Chlorocebus sabaeus Zinc finger with KRAB and SCAN domains 1 (ZKSCAN1) [A0A0D9RZ13]

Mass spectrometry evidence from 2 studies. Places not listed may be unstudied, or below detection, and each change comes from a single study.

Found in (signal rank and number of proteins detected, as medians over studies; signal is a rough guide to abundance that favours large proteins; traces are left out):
COS-7 cells	#4800 of 7900 (1 study)
Vero E6 cells	#4300 of 6100 (1 study)

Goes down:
Vero E6 African green monkey kidney cells; SARS-CoV-2 infection (24 h) vs mock: 1.4x (n=3)